SFXN4 (Sideroflexin-4) in Homo sapiens (entries 1 to 174 of 349)

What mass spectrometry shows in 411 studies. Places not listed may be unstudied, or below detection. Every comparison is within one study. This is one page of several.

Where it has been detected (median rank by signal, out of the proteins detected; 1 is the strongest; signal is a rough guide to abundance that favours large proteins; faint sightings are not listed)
  CD4+ CAR-T cells — rank 1200 of 5100 (1 study)
  CD4+ T cells — rank 1700 of 7700 (1 study)
  left ventricle myocardium — rank 1000 of 2800 (1 study)
  interventricular septum — rank 1600 of 5400 (1 study)
  HEK293 Flp-In cells — rank 2100 of 8400 (1 study)
  bone marrow plasma cells — rank 1500 of 3900 (1 study)
  hepatocytes — rank 1700 of 5100 (3 studies, 1600 to 2400)
  HEK293T cells (Homo sapiens with Severe acute respiratory syndrome coronavirus 2) — rank 1700 of 5200 (1 study)
  HEK293A cells — rank 1600 of 4400 (1 study)
  prostate cancer organoids — rank 2100 of 7100 (1 study)
  patient-derived tumoroids — rank 2100 of 6600 (1 study)
  brain organoids (Homo sapiens with Oropouche virus) — rank 1900 of 5200 (1 study)
  temporal cortex — rank 1900 of 4800 (2 studies, 1200 to 2500)
  left ventricle — rank 2000 of 5000 (5 studies, 1900 to 2800)
  293T cells (Homo sapiens with Severe acute respiratory syndrome coronavirus 2) — rank 2500 of 7600 (1 study)
  293T cells — rank 2500 of 7600 (1 study)
  skeletal muscle — rank 1900 of 4400 (4 studies, 850 to 2900)
  QBI-293 cells — rank 2400 of 7000 (1 study)
  HL-60 cells — rank 2000 of 4800 (2 studies, 1500 to 2600)
  NUGC-4 cells — rank 1400 of 2300 (1 study)
  heart left ventricle — rank 2500 of 6800 (2 studies, 2000 to 3000)
  A673 cells — rank 2400 of 6300 (1 study)
  LNCaP cells — rank 2500 of 6400 (4 studies, 2000 to 4000)
  heart — rank 2100 of 4300 (2 studies, 1700 to 2400)
  1411H cells — rank 1400 of 2100 (1 study)
  C3A cells — rank 1800 of 3400 (1 study)
  KM12L4a cells — rank 2400 of 5600 (1 study)
  prostate tumor orthograft (Homo sapiens with Mus musculus) — rank 1600 of 2700 (1 study)
  jejunal enteroids — rank 2600 of 6700 (1 study)
  intestine — rank 1600 of 2600 (1 study)
  143B cells — rank 2200 of 4500 (1 study)
  jejunal mucosa — rank 2600 of 6400 (1 study)
  HEK293T cells — rank 2700 of 6700 (20 studies, middle half 2200 to 3500)
  kidney tubules — rank 2300 of 5000 (1 study)
  colorectal cancer organoids — rank 2700 of 6400 (1 study)
  breast tumor — rank 2300 of 4600 (1 study)
  myocardium — rank 1800 of 2800 (1 study)
  HEK293 cells — rank 2900 of 7000 (30 studies, middle half 2300 to 3700)
  HCT-15 cells — rank 2600 of 5400 (1 study)
  Huh7 cells (Homo sapiens with Severe acute respiratory syndrome coronavirus 2) — rank 3000 of 7600 (1 study)
  Kasumi-1 cells — rank 2700 of 5900 (1 study)
  soleus muscle — rank 2100 of 3600 (1 study)
  MDA-MB-231 cells — rank 3400 of 9300 (5 studies, 3300 to 5000)
  KG-1 cells — rank 2800 of 6000 (1 study)
  HT-29 cells — rank 3200 of 8300 (4 studies, 1300 to 5600)
  22Rv1 cells — rank 2700 of 5900 (2 studies, 2100 to 3400)
  colon cancer cells — rank 2800 of 6100 (1 study)
  T-REx-293 cells — rank 3100 of 7100 (2 studies)
  hepatocyte spheroids — rank 2100 of 3400 (2 studies, 2100 to 2200)
  KM12 cells — rank 3000 of 6700 (1 study)
  N/TERT-1 keratinocytes — rank 3100 of 6900 (1 study)
  MV4-11 cells — rank 3100 of 7000 (4 studies, 2100 to 4200)
  NB4 cells — rank 2900 of 6000 (1 study)
  cultured cancer cells — rank 3400 of 8300 (1 study)
  jejunal enterocytes — rank 2900 of 6200 (1 study)
  AML cells — rank 2900 of 5800 (2 studies, 2800 to 2900)
  right atrial appendage — rank 2400 of 3900 (1 study)
  differentiated neural progenitor cells — rank 2900 of 5900 (1 study)
  SW1463 cells — rank 3500 of 8600 (1 study)
  OE33 cells — rank 2800 of 5500 (1 study)
  germinal vesicle oocytes — rank 3000 of 6000 (1 study)
  OV231 cells — rank 3300 of 7200 (1 study)
  induced hepatocytes — rank 3000 of 5900 (1 study)
  BE(2)-C cells — rank 3300 of 7400 (1 study)
  KM12C cells — rank 3200 of 6800 (1 study)
  QH cells — rank 2300 of 3500 (1 study)
  PLB-985 cells — rank 3000 of 5900 (1 study)
  brainstem — rank 2500 of 4000 (1 study)
  2-cell embryo — rank 3000 of 6100 (1 study)
  AMO-1 cells — rank 2800 of 5300 (1 study)
  DLD-1 cells — rank 3800 of 9300 (2 studies, 3100 to 4400)
  KM12SM cells — rank 3200 of 6700 (1 study)
  sperm — rank 3200 of 6800 (2 studies, 2300 to 4100)
  NB1 cells — rank 3600 of 8300 (2 studies, 3000 to 4200)
  THP-1 cells (Homo sapiens with Semliki Forest virus) — rank 2800 of 4900 (1 study)
  hippocampus — rank 2900 of 5300 (1 study)
  MCF7 and T47D cells — rank 3400 of 7400 (1 study)
  primary hepatocytes — rank 2900 of 5400 (2 studies, 2600 to 3200)
  adrenal gland — rank 3200 of 6300 (3 studies, 2500 to 4500)
  glioma stem cells — rank 3400 of 7000 (1 study)
  NBL-S cells — rank 2500 of 3900 (1 study)
  left atrium — rank 2900 of 5300 (1 study)
  DKFZ-BT40 cells — rank 3100 of 5600 (1 study)
  occipital artery — rank 2700 of 4200 (1 study)
  MIA PaCa-2 cells — rank 3300 of 6500 (4 studies, 2800 to 3900)
  microglia — rank 3500 of 7200 (1 study)
  Caco-2 cells — rank 3000 of 5200 (3 studies, 2600 to 4500)
  PSN1 cells — rank 3900 of 8900 (1 study)
  liver — rank 3100 of 5600 (7 studies, 2400 to 4700)
  PEO1 cells — rank 3300 of 6300 (1 study)
  HepG2 cells — rank 3500 of 7200 (15 studies, middle half 3000 to 3900)
  cardiac organoids — rank 2900 of 5000 (2 studies, 2100 to 3800)
  SKM-1 cells — rank 3200 of 6000 (1 study)
  leukemic stem/progenitor cells — rank 3700 of 7800 (1 study)
  ME-1 cells — rank 3200 of 5800 (1 study)
  MM6 cells — rank 3300 of 5900 (1 study)
  colon mucosa — rank 3000 of 4900 (1 study)
  frontal cortex — rank 2800 of 4100 (1 study)
  enteroids — rank 3400 of 6300 (1 study)
  MCF10A cells — rank 3700 of 7300 (4 studies, 3400 to 4000)
  A375 cells — rank 3900 of 8000 (5 studies, 2800 to 5700)
  MOLM-13 cells — rank 3300 of 5800 (3 studies, 1300 to 4100)
  brain — rank 3200 of 5500 (2 studies, 3000 to 3500)
  liver spheroids — rank 3400 of 5900 (1 study)
  prostate cancer cells — rank 4000 of 8400 (2 studies, 3300 to 4700)
  substantia nigra — rank 3100 of 5000 (2 studies, 2700 to 3500)
  MCF-7 cells — rank 3800 of 7400 (11 studies, middle half 3300 to 4100)
  A549 cells — rank 3800 of 7600 (12 studies, middle half 3400 to 4500)
  A549 cells (Homo sapiens with Influenza A virus) — rank 4100 of 8600 (3 studies, 3400 to 4200)
  LNCaP AI cells — rank 3600 of 6700 (1 study)
  KMS-34 cells — rank 3000 of 4700 (1 study)
  right atrium — rank 3200 of 5200 (2 studies, 3000 to 3400)
  OVSAHO cells — rank 3100 of 5000 (1 study)
  anterior lens capsule — rank 3300 of 5500 (1 study)
  EOL-1 cells — rank 3400 of 5900 (1 study)
  colon organoids — rank 3900 of 7500 (1 study)
  Jurkat cells — rank 3900 of 7500 (5 studies, 3100 to 5100)
  kidney tubulointerstitium — rank 3700 of 6800 (1 study)
  MDA-MB-468 cells — rank 4700 of 11000 (1 study)
  SUM159PT cells — rank 3300 of 5500 (1 study)
  DKFZ-BT66 cells — rank 3400 of 5700 (1 study)
  mobilized peripheral blood CD34+ cells — rank 4100 of 8300 (1 study)
  1321N1 cells — rank 4700 of 11000 (1 study)
  U2OS cells — rank 3900 of 7200 (6 studies, 2600 to 5300)
  valve interstitial cells — rank 4000 of 7600 (1 study)
  SIG-M5 cells — rank 3500 of 5800 (1 study)
  MelJuSo cells — rank 3700 of 6700 (1 study)
  Huh7 xenograft tumor (Homo sapiens with Mus musculus) — rank 3000 of 4400 (1 study)
  THP-1 cells — rank 3600 of 6100 (7 studies, 2000 to 4200)
  SW480 cells — rank 4100 of 7900 (5 studies, 3800 to 5000)
  Panc-1 cells — rank 3800 of 6800 (4 studies, 3500 to 4600)
  HAP1 cells — rank 3900 of 7100 (9 studies, middle half 3200 to 4400)
  JeKo-1 cells — rank 3400 of 5500 (1 study)
  A549-hACE2 cells — rank 3800 of 6700 (1 study)
  A549-hACE2 cells (Homo sapiens with Severe acute respiratory syndrome coronavirus 2) — rank 3800 of 6700 (1 study)
  NCI-H660 cells — rank 4500 of 9500 (1 study)
  intestinal organoid monolayers (Homo sapiens with microbial community) — rank 3700 of 6300 (1 study)
  colon goblet cells — rank 3800 of 6800 (1 study)
  SW620 cells — rank 4000 of 7300 (2 studies, 3700 to 4300)
  exocrine pancreas — rank 3800 of 6700 (1 study)
  SD-1 cells — rank 3500 of 5700 (1 study)
  U-87 MG cells — rank 4200 of 7900 (2 studies, 4100 to 4200)
  CA1 region of hippocampus — rank 3400 of 5300 (1 study)
  SK-N-BE(2) cells (Homo sapiens with Human alphaherpesvirus 3) — rank 3500 of 5600 (1 study)
  MM.1S cells — rank 3400 of 5400 (4 studies, 2600 to 4400)
  LS180 cells — rank 4900 of 11000 (1 study)
  A549 cells (Homo sapiens with Human adenovirus C serotype 5) — rank 3500 of 5600 (1 study)
  A431 cells — rank 4200 of 7900 (3 studies, 2900 to 4600)
  OVCAR-3 cells — rank 4400 of 8700 (2 studies, 3600 to 5200)
  NCI-H2030 cells — rank 3700 of 6200 (1 study)
  Flp-In 293 cells — rank 4100 of 7700 (1 study)
  hepatic stellate cells — rank 3800 of 6400 (1 study)
  Huh7 cells (Homo sapiens with MERS coronavirus) — rank 3900 of 6900 (1 study)
  KG-1a cells — rank 3700 of 6000 (1 study)
  OCI-AML5 cells — rank 3700 of 5900 (1 study)
  Caco-2 cells (Homo sapiens with Severe acute respiratory syndrome coronavirus 2) — rank 3700 of 5900 (2 studies, 3000 to 4400)
  LGG275 astrocytoma cells — rank 3500 of 5300 (1 study)
  kidney cortex — rank 3800 of 6200 (1 study)
  proximal tubular epithelial cells — rank 3900 of 6400 (1 study)
  HT-1080 cells — rank 4500 of 8500 (2 studies, 3700 to 5200)
  iPSC-derived cardiomyocytes — rank 3900 of 6500 (3 studies, 2600 to 4800)
  peripheral blood AML blasts — rank 3600 of 5500 (1 study)
  Hep3B2.1-7 cells — rank 3900 of 6600 (1 study)
  RKO cells — rank 3700 of 5900 (3 studies, 3600 to 4500)
  A549-ACE2 cells — rank 3700 of 5700 (1 study)
  Huh7 cells — rank 4200 of 7500 (8 studies, middle half 3200 to 4500)
  NCI-H1975 cells — rank 4400 of 7900 (1 study)
  OCI-AML3 cells — rank 3800 of 6000 (1 study)
  pancreatic cancer cells — rank 4100 of 7000 (2 studies, 3800 to 4400)
  organotypic epidermis — rank 4000 of 6700 (1 study)
  GP2d cells — rank 3900 of 6200 (1 study)
  SNU-423 cells — rank 4000 of 6600 (1 study)
  cerebral organoids — rank 4300 of 7700 (2 studies, 3600 to 5000)
  SK-N-BE(2) cells — rank 4000 of 6600 (2 studies, 3300 to 4700)